## DG 20:1_18:2

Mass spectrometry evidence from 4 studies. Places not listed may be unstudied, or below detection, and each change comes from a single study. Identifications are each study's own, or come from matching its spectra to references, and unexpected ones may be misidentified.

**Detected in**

• liver (Mus musculus) [2 studies]
• aerial parts (Arabidopsis thaliana) [1 study]
• adrenal gland (Mus musculus) [1 study]
• brown adipose tissue (Mus musculus) [1 study]
• ear skin (Mus musculus) [1 study]
• kidney (Mus musculus) [1 study]
• skeletal muscle (Mus musculus) [1 study]
• small intestine (Mus musculus) [1 study]
• testis (Mus musculus) [1 study]
• white adipose tissue (Mus musculus) [1 study]
• inguinal adipose tissue (Mus musculus) [1 study]
• perigonadal adipose tissue (Mus musculus) [1 study]
• perigonadal white adipose tissue (Mus musculus) [1 study]
• aerial parts (Oryza sativa) [1 study]
• aerial parts (Solanum melongena) [1 study]

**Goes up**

• Fads2 knockout vs wild type [liver of 8-10 week old male C57BL/6J mice]: 2.5x (n=3)
• adipocyte-specific HSL knockout vs control [perigonadal white adipose tissue of adult mice]: 23x (n=4)